## PE 44:12

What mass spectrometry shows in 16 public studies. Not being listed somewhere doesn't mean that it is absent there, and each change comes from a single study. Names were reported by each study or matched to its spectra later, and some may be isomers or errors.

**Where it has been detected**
- retina (Mus musculus) [3 studies]
- cerebral cortex (Mus musculus) [3 studies]
- kidney (Mus musculus) [2 studies]
- sciatic nerve (Mus musculus) [2 studies]
- skeletal muscle (Mus musculus) [2 studies]
- basal ganglia (Mus musculus) [2 studies]
- cerebellum (Mus musculus) [2 studies]
- hippocampus (Mus musculus) [2 studies]
- hypothalamus (Mus musculus) [2 studies]
- medulla (Mus musculus) [2 studies]
- midbrain (Mus musculus) [2 studies]
- olfactory bulb (Mus musculus) [2 studies]
- pons (Mus musculus) [2 studies]
- thalamus (Mus musculus) [2 studies]
- skeletal muscle (Danio rerio) [1 study]
- hippocampus (Homo sapiens) [1 study]
- frontal cortex (Homo sapiens) [1 study]
- eye (Mus musculus) [1 study]
- blood plasma (Mus musculus) [1 study]
- dorsal root ganglion (Mus musculus) [1 study]
- liver (Mus musculus) [1 study]
- brain (Mus musculus) [1 study]
- spinal cord (Mus musculus) [1 study]
- heart (Mus musculus) [1 study]
- hippocampus (Rattus norvegicus) [1 study]

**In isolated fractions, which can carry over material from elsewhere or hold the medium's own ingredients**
- frontal cortex, extracellular vesicles (Homo sapiens) [1 study]

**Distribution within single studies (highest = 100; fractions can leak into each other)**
- Mus musculus: cerebellum 100, medulla 96, pons 81, midbrain 75, down to basal ganglia 23

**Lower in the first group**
- CHCHD10 S55L mutant vs wild type, both on control diet — heart of 75-day-old mice — 2.5x (n=8)
- mdx/mTR vs wild type — tibialis anterior muscle of mice — 1.7x (n=6)

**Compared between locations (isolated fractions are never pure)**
- cerebellum vs cerebral cortex — brain regions of 92-week-old wild-type C57BL/6N mice — 2.1x higher (n=16)